# Staphylococcus aureus SAUSA300_2445 (Transcriptional regulator, MerR family)

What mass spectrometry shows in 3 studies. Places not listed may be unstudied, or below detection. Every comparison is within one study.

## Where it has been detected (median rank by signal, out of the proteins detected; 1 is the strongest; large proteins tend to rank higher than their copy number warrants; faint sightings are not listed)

- cultured cells — no. 1300 of 1900 (1 study)

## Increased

- Staphylococcus aureus USA300 Lac (JE2) cells | 6 µM L15 (5 h) vs DMSO | 2.2x (n=4)
- cells of Staphylococcus aureus USA300 LAC grown in TSB | 16 h vs 3 h of growth | 2.4x (n=4)
- Staphylococcus aureus USA300 JE2 cultures in BHI broth | cefazolin (16 µg/mL) vs untreated | 7.6x (n=3)